== Mouse pancreatic cancer cell uptake and release of metabolites in tumour interstitial fluid medium over 24 hours ==

Mouse pancreatic ductal adenocarcinoma cells were grown for 24 hours in Tumour Interstitial Fluid Medium (TIFM), which reproduces the nutrient levels of the fluid surrounding pancreatic tumour cells, including their low arginine. Spent medium was compared with fresh medium; metabolites that fall were taken up by the cells and those that rise were released. The same cells make arginine themselves to cope with the arginine starvation found in these tumours.

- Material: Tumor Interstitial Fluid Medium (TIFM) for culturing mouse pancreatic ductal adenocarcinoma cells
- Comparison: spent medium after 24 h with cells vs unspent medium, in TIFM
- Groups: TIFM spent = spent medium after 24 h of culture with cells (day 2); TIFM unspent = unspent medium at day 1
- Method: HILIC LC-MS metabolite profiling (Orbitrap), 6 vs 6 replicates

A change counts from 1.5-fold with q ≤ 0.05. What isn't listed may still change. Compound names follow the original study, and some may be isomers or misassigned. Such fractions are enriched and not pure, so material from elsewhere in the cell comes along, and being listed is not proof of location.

Of 112 compounds tested, 10 were higher and 11 lower in “TIFM spent” than in “TIFM unspent”.

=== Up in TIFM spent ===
{"Compound": "Asymmetric dimethylarginine", "Fold": "9.8x", "Replicates agreeing": "6/6"}
{"Compound": "3-Methyl-2-oxopentanoic acid", "Fold": "6x", "Replicates agreeing": "6/6"}
{"Compound": "gamma-Glutamylalanine", "Fold": "5x", "Replicates agreeing": "6/6"}
{"Compound": "Pyroglutamic acid", "Fold": "2.9x", "Replicates agreeing": "6/6"}
{"Compound": "Lactic acid", "Fold": "2.5x", "Replicates agreeing": "6/6"}
{"Compound": "Trimethyllysine", "Fold": "1.8x", "Replicates agreeing": "6/6"}
{"Compound": "N-Acetylaspartic acid", "Fold": "1.8x", "Replicates agreeing": "6/6"}
{"Compound": "Uric acid", "Fold": "1.8x", "Replicates agreeing": "6/6"}
{"Compound": "Pyruvic acid", "Fold": "1.7x", "Replicates agreeing": "6/6"}
{"Compound": "2-Oxoglutaric acid", "Fold": "1.5x", "Replicates agreeing": "6/6"}

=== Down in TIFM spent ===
{"Metabolite": "Arginine", "Fold": "6.1x", "Replicates agreeing": "6/6"}
{"Metabolite": "2-Oxobutyric acid", "Fold": "3.4x", "Replicates agreeing": "6/6"}
{"Metabolite": "Ribose 5-phosphate", "Fold": "3.3x", "Replicates agreeing": "6/6"}
{"Metabolite": "Glucose", "Fold": "3x", "Replicates agreeing": "6/6"}
{"Metabolite": "Dihydroxyacetone phosphate", "Fold": "2.9x", "Replicates agreeing": "6/6"}
{"Metabolite": "Deoxycytidine", "Fold": "2x", "Replicates agreeing": "6/6"}
{"Metabolite": "N-Formylmethionine", "Fold": "1.9x", "Replicates agreeing": "6/6"}
{"Metabolite": "Inosine", "Fold": "1.9x", "Replicates agreeing": "6/6"}
{"Metabolite": "Phosphocreatine", "Fold": "1.7x", "Replicates agreeing": "6/6"}

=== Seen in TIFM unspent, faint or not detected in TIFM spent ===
{"Metabolite": "UDP-N-acetylglucosamine", "Replicates detected": "6/6"}
{"Metabolite": "UDP-glucose", "Replicates detected": "6/6"}

Glucose falls while lactate and pyruvate rise, the expected glycolytic signature of cancer cells. Arginine, already scarce in this medium, falls further, showing that the cells still take up what little arginine is available. Asymmetric dimethylarginine, a product of breaking down proteins that carry methylated arginines, accumulates in the medium. The replicates are technical repeats (parallel culture wells), not independent experiments.